Fam89b (Leucine repeat adapter protein 25), Mus musculus [Q9QUI1]

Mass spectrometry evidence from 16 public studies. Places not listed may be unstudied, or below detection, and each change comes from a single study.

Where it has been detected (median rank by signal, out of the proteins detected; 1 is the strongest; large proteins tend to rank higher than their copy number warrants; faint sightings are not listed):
• spinal cord stem cell cultures; no. 2900 of 7700 (1 study)
• neural progenitor cells; no. 2700 of 6300 (1 study)
• cortical neurons; no. 3400 of 6000 (1 study)
• small cell lung cancer cells; no. 3300 of 5700 (1 study)
• kidney glomerulus; no. 4300 of 8800 (1 study)
• glomerulus; no. 4100 of 7400 (2 studies, 2300 to 5800)
• lung; no. 4500 of 8400 (3 studies, 3900 to 4700)
• stomach; no. 4700 of 7700 (1 study)
• testis; no. 5200 of 8500 (2 studies, 4600 to 5800)
• hippocampal neurons; no. 5100 of 8000 (1 study)
• brain; no. 5800 of 9900 (1 study)
• ovary; no. 5500 of 7900 (1 study)

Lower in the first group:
• right ventricle of mice | Pkp2 conditional knockout vs control | 2.2-fold (n=5)
• spleen of C57BL/6J mice | 4 weeks vs 1 week of age | 1.8-fold (n=10)

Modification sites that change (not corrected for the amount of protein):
• S28 phosphorylation (Q9QUI1): mouse embryonic stem cells grown in SILAC medium | etoposide (0.5 µM, 4 h) vs untreated | 2.1-fold higher (n=2)